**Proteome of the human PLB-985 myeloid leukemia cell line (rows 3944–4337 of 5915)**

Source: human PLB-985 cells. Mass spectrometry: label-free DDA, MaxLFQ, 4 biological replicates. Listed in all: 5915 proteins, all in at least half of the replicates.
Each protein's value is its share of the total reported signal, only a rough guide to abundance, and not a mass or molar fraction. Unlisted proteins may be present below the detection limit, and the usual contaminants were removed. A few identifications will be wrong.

Rank,Gene,Amount (ppm),Seen in
3944,SPIN1,15,4/4
3945,AVEN,15,4/4
3946,REL,15,4/4
3947,DCTD,15,4/4
3948,AGPAT3,15,4/4
3949,DTD1,15,4/4
3950,ZMIZ1,15,4/4
3951,DIPK2A,15,4/4
3952,ELMOD2,15,4/4
3953,SMIM12,15,4/4
3954,PLD1,15,4/4
3955,SCFD2,15,4/4
3956,APOOL,15,4/4
3957,RDH11,15,4/4
3958,ANAPC4,15,4/4
3959,VPS39,15,4/4
3960,POGLUT2,15,4/4
3961,PCBD1,15,4/4
3962,CNNM4,14,4/4
3963,FKBPL,14,4/4
3964,SSNA1,14,4/4
3965,AKT2,14,4/4
3966,COX6A1,14,4/4
3967,IER3IP1,14,4/4
3968,AFG2B,14,4/4
3969,PODXL2,14,4/4
3970,MBD1,14,4/4
3971,SETDB1,14,4/4
3972,RABGAP1,14,4/4
3973,MED28,14,4/4
3974,DCTN6,14,4/4
3975,IRAK1,14,4/4
3976,MICU1,14,4/4
3977,DERL1,14,4/4
3978,RMDN1,14,4/4
3979,TRAPPC12,14,4/4
3980,NUMB,14,4/4
3981,CCDC59,14,4/4
3982,HDAC3,14,4/4
3983,ACTR10,14,4/4
3984,PDRG1,14,4/4
3985,FBXO7,14,4/4
3986,PIGU,14,4/4
3987,NAA20,14,4/4
3988,MVD,14,4/4
3989,FAM210A,14,4/4
3990,TTC19,14,4/4
3991,NAXD,14,4/4
3992,ASCC1,14,4/4
3993,SGO2,14,3/4
3994,PPP2R5E,14,4/4
3995,GSK3A,14,4/4
3996,S100A12,14,4/4
3997,KDM5C,14,4/4
3998,OTULINL,14,4/4
3999,RABEP2,14,4/4
4000,TDRD7,14,4/4
4001,LCMT1,14,4/4
4002,AP2S1,14,4/4
4003,PTER,14,4/4
4004,GUK1,14,4/4
4005,RIOX1,14,4/4
4006,CRYBG1,14,4/4
4007,CERS6,14,4/4
4008,FNBP4,14,4/4
4009,HMGCL,14,4/4
4010,SLC33A1,14,4/4
4011,NCKIPSD,14,4/4
4012,RINT1,14,4/4
4013,KATNB1,14,4/4
4014,PIP4K2C,14,4/4
4015,GEMIN6,14,4/4
4016,CD320,14,4/4
4017,CBFA2T2,14,3/4
4018,BLTP3A,14,4/4
4019,VPS72,14,4/4
4020,PRKACA,14,4/4
4021,BOLA3,14,4/4
4022,NLRC3,14,3/4
4023,UXT,14,4/4
4024,FUNDC2,14,4/4
4025,DAXX,14,4/4
4026,TYROBP,14,4/4
4027,CDK8,14,4/4
4028,RNF123,14,4/4
4029,CHMP2B,14,4/4
4030,CAMKK2,14,4/4
4031,CENPM,14,4/4
4032,SNUPN,14,4/4
4033,RRAGC,14,4/4
4034,CDC34,14,4/4
4035,RING1,14,4/4
4036,PSEN1,14,3/4
4037,ORC6,13,4/4
4038,INIP,13,4/4
4039,FBXW9,13,4/4
4040,TIMM17A,13,4/4
4041,GEMIN8,13,4/4
4042,GCSH,13,4/4
4043,SLC38A2,13,4/4
4044,RAD51,13,4/4
4045,GPATCH11,13,4/4
4046,FAR2,13,4/4
4047,ELOVL5,13,4/4
4048,SYTL1,13,4/4
4049,YRDC,13,4/4
4050,SPAST,13,4/4
4051,ATP6V1F,13,4/4
4052,CD4,13,4/4
4053,CHCHD7,13,4/4
4054,RSBN1,13,4/4
4055,MRPL32,13,4/4
4056,EP300,13,4/4
4057,ASAP1,13,4/4
4058,BCL2,13,3/4
4059,PISD,13,4/4
4060,GCHFR,13,4/4
4061,METTL14,13,4/4
4062,NRBF2,13,4/4
4063,SLC5A6,13,4/4
4064,GOLGA5,13,4/4
4065,VAV3,13,4/4
4066,NUFIP1,13,4/4
4067,MYADM,13,4/4
4068,RFX5,13,4/4
4069,ANKMY2,13,4/4
4070,USP3,13,4/4
4071,PAXIP1,13,4/4
4072,BACC1,13,4/4
4073,ALG2,13,4/4
4074,SCYL2,13,4/4
4075,SLC39A10,13,4/4
4076,CCDC50,13,4/4
4077,TTC5,13,4/4
4078,TTC17,13,4/4
4079,HCK,13,4/4
4080,PLEKHA2,13,4/4
4081,PUS7L,13,4/4
4082,ZWINT,13,4/4
4083,MAPK3,13,4/4
4084,ATP6V1D,13,4/4
4085,TOR3A,13,4/4
4086,TRMT10A,13,4/4
4087,ZKSCAN1,13,4/4
4088,SCAP,13,4/4
4089,UBXN6,13,4/4
4090,NFU1,13,4/4
4091,HAUS1,13,4/4
4092,MED15,13,4/4
4093,TARBP2,13,4/4
4094,HSPA13,13,4/4
4095,RBMS1,13,4/4
4096,ALKBH5,13,4/4
4097,EMB,13,4/4
4098,WASH3P/WASH2P/WASHC1,13,4/4
4099,MTIF3,13,4/4
4100,MTCH1,13,4/4
4101,SMG7,13,4/4
4102,VARS2,13,4/4
4103,CRYZL1,13,4/4
4104,GTF2H1,13,4/4
4105,KMT2C,13,2/4
4106,WDR91,13,4/4
4107,EXOC6,13,4/4
4108,WBP2,13,4/4
4109,MIER1,13,4/4
4110,ENG,13,4/4
4111,POLR2L,13,4/4
4112,CLP1,13,4/4
4113,TIGAR,13,4/4
4114,KAT2A,13,4/4
4115,HMG20B,13,4/4
4116,LRCH1,13,4/4
4117,LIN7A,13,4/4
4118,RALB,13,4/4
4119,ZNF346,13,4/4
4120,MAP2K4,13,4/4
4121,DHRS9,13,4/4
4122,SLC1A4,13,4/4
4123,INTS11,13,4/4
4124,CASC3,13,4/4
4125,TAF6L,13,4/4
4126,DNAAF10,13,4/4
4127,MIOS,13,4/4
4128,SYNRG,13,4/4
4129,ERGIC2,13,4/4
4130,TSC2,13,4/4
4131,GAPT,13,4/4
4132,KDM3A,13,4/4
4133,MRPS33,13,4/4
4134,RABGGTB,13,4/4
4135,RIOK2,13,4/4
4136,HDAC4,13,4/4
4137,TMX4,13,4/4
4138,RGPD3,13,4/4
4139,DGAT1,13,4/4
4140,SMG9,13,4/4
4141,ABHD17B,13,4/4
4142,DYM,13,4/4
4143,ARFIP2,13,4/4
4144,FOXP1,13,4/4
4145,TBCC,13,4/4
4146,MKLN1,13,4/4
4147,PDK1,13,4/4
4148,RAP1A,13,4/4
4149,NUB1,12,4/4
4150,CAMSAP1,12,4/4
4151,UFSP2,12,4/4
4152,TCF25,12,4/4
4153,CDAN1,12,4/4
4154,NOPCHAP1,12,4/4
4155,TMEM167A,12,4/4
4156,UTRN,12,4/4
4157,CFD,12,4/4
4158,DPCD,12,3/4
4159,MED4,12,4/4
4160,NCEH1,12,4/4
4161,LGALS8,12,4/4
4162,EIF4EBP2,12,4/4
4163,PTPRA,12,4/4
4164,GAA,12,4/4
4165,PCIF1,12,4/4
4166,TFB1M,12,4/4
4167,MED8,12,4/4
4168,COX8A,12,4/4
4169,CCNH,12,4/4
4170,SAMD9,12,4/4
4171,TTC9C,12,4/4
4172,RABEPK,12,4/4
4173,RNASE2,12,4/4
4174,CD55,12,4/4
4175,STX8,12,4/4
4176,XPNPEP3,12,4/4
4177,RAP2C,12,4/4
4178,CWC25,12,4/4
4179,RAD51AP1,12,4/4
4180,PFKM,12,3/4
4181,TTI2,12,4/4
4182,ADO,12,4/4
4183,CEP72,12,2/4
4184,BUD13,12,4/4
4185,CBX8,12,4/4
4186,FYCO1,12,4/4
4187,KNL1,12,4/4
4188,OSBPL9,12,4/4
4189,CTTNBP2NL,12,4/4
4190,HK1,12,4/4
4191,SLC20A1,12,4/4
4192,POLR2M,12,4/4
4193,TRUB2,12,4/4
4194,MTIF2,12,4/4
4195,TCF20,12,4/4
4196,AP1S1,12,4/4
4197,QPCTL,12,4/4
4198,TAF5,12,4/4
4199,STX18,12,4/4
4200,CTSL,12,4/4
4201,AGPAT2,12,4/4
4202,STK38,12,4/4
4203,VPS8,12,4/4
4204,EIF2AK4,12,4/4
4205,ITPRIP,12,4/4
4206,PEX3,12,4/4
4207,NR2C2AP,12,4/4
4208,FIS1,12,3/4
4209,ZNF384,12,4/4
4210,ALAD,12,4/4
4211,ERLEC1,12,4/4
4212,SQLE,12,4/4
4213,ETNK1,12,4/4
4214,INSR,12,4/4
4215,E2F4,12,4/4
4216,RASA1,12,4/4
4217,TAF2,12,4/4
4218,MGAT1,12,4/4
4219,DDX19B,12,4/4
4220,CIR1,12,3/4
4221,DYRK1A,12,4/4
4222,SCARB2,12,4/4
4223,CMAS,12,4/4
4224,CDCA2,12,4/4
4225,RAB31,12,4/4
4226,USE1,12,4/4
4227,NACC1,12,4/4
4228,PNPLA6,12,4/4
4229,CWF19L2,12,4/4
4230,CGREF1,12,3/4
4231,MRM3,12,4/4
4232,ATPAF1,12,4/4
4233,ST14,12,4/4
4234,DPYSL3,12,4/4
4235,NSMCE2,12,4/4
4236,TRMT61B,12,4/4
4237,DSN1,12,4/4
4238,SPECC1,12,4/4
4239,PHF8,12,4/4
4240,MED17,12,4/4
4241,MLST8,12,4/4
4242,ITM2B,12,4/4
4243,IBA57,12,4/4
4244,ACSF2,12,4/4
4245,SNIP1,12,4/4
4246,MARK3,12,4/4
4247,UBE2R2,12,4/4
4248,NUDT16L1,12,4/4
4249,PHKG2,12,4/4
4250,HINT3,12,4/4
4251,PARP4,12,4/4
4252,FOXJ3,12,4/4
4253,ACP3,12,4/4
4254,WDR4,12,4/4
4255,NFKBIE,12,4/4
4256,RALGAPB,12,4/4
4257,STON1,12,4/4
4258,CDYL,12,4/4
4259,WBP4,12,4/4
4260,SERPINB8,12,4/4
4261,OGFOD3,12,4/4
4262,FAM76B,12,4/4
4263,NKTR,12,4/4
4264,COL23A1,12,4/4
4265,HDDC3,12,4/4
4266,SREK1IP1,12,4/4
4267,STAT2,12,4/4
4268,ZC3H8,12,4/4
4269,ANKRD13A,11,4/4
4270,NPRL2,11,3/4
4271,STK38L,11,4/4
4272,RRP36,11,4/4
4273,PDPK1/PDPK2P,11,4/4
4274,FTSJ1,11,4/4
4275,FOXRED1,11,4/4
4276,C11orf68,11,4/4
4277,PPP2R5A,11,4/4
4278,MZT2A,11,4/4
4279,MRGBP,11,4/4
4280,PDSS2,11,4/4
4281,ARIH2,11,4/4
4282,TUT1,11,4/4
4283,GOLGA7,11,4/4
4284,BAG4,11,4/4
4285,IRF5,11,4/4
4286,DOK2,11,4/4
4287,SPNS1,11,4/4
4288,SLAIN2,11,4/4
4289,MED24,11,4/4
4290,SDHAF2,11,4/4
4291,PEX16,11,4/4
4292,CCDC134,11,4/4
4293,RMND1,11,4/4
4294,ICAM1,11,4/4
4295,STX5,11,4/4
4296,LIX1L,11,4/4
4297,PRC1,11,4/4
4298,PATJ,11,3/4
4299,CDCA5,11,4/4
4300,HABP2,11,4/4
4301,PPFIA3,11,4/4
4302,METTL16,11,4/4
4303,ALG3,11,4/4
4304,RETN,11,4/4
4305,RAB11B,11,3/4
4306,WDFY1,11,4/4
4307,AMPD3,11,4/4
4308,TTC33,11,4/4
4309,SNX9,11,4/4
4310,LRIF1,11,4/4
4311,USP11,11,4/4
4312,ERGIC1,11,4/4
4313,ANO6,11,4/4
4314,ECE2,11,4/4
4315,IFRD2,11,4/4
4316,MEAF6,11,4/4
4317,FNDC3A,11,4/4
4318,SMAP1,11,4/4
4319,TRIT1,11,4/4
4320,MPHOSPH6,11,4/4
4321,RPL22L1,11,4/4
4322,CD37,11,3/4
4323,TMEM131,11,3/4
4324,MGST2,11,2/4
4325,NUDT8,11,4/4
4326,LRRC41,11,4/4
4327,CEPT1,11,4/4
4328,CSNK1G2,11,4/4
4329,MALSU1,11,4/4
4330,CCDC97,11,4/4
4331,AAMDC,11,4/4
4332,STXBP5,11,4/4
4333,ERC1,11,4/4
4334,RB1CC1,11,4/4
4335,POLG2,11,4/4
4336,GABARAP,11,4/4
4337,AGA,11,4/4